## Escherichia coli Probable cyclic di-GMP phosphodiesterase PdeK (pdeK)

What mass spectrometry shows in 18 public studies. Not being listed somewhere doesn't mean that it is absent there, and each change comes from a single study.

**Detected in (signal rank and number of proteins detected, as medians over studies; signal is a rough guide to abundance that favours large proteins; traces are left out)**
* cultured cells	#1400 of 2200 (14 studies, middle half 1200 to 1500)
* biofilm	#1600 of 2400 (1 study)
* cultured cells (Escherichia coli with Escherichia virus T7)	#1800 of 2700 (1 study)

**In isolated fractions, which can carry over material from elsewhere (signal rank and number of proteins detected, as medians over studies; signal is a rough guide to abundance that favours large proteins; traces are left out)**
* cultured cells, membrane vesicles, gradient fraction 4	#110 of 2000 (1 study)
* cultured cells, membrane vesicles, gradient fraction 5	#120 of 2000 (1 study)
* cultured cells, membrane vesicles, gradient fraction 3	#130 of 1600 (1 study)
* cultured cells, membrane vesicles, gradient fraction 6	#160 of 2000 (1 study)
* cultured cells, membranes	#200 of 2000 (1 study)
* cultured cells, membrane vesicles, gradient fraction 7	#230 of 2000 (1 study)
* cultured cells, protein aggregates	#260 of 2400 (1 study)
* cultured cells, membrane vesicles, gradient fraction 11	#280 of 1900 (1 study)
* cultured cells, membrane vesicles, gradient fraction 8	#350 of 2000 (1 study)

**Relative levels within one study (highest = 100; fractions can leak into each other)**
* fractions of cultured cells: membrane vesicles, gradient fraction 4 100, membrane vesicles, gradient fraction 5 81, membrane vesicles, gradient fraction 3 81, membrane vesicles, gradient fraction 6 63, down to membrane vesicles 32
* fractions of cultured cells: Tris/SDS-soluble fraction 100, Tris/Triton X-100-soluble fraction 26

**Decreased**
* hfq deletion vs wild type [Escherichia coli K-12 MG1655 cells grown in Gutnick minimal medium and nitrogen-starved for 24 h]: 1.8× (n=3)

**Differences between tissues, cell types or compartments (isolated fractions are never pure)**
* Tris/SDS-soluble fraction vs Tris-soluble fraction [Escherichia coli K-12 MG1655 cells grown in LB to early stationary phase]: quantified only in SDS-soluble (n=3)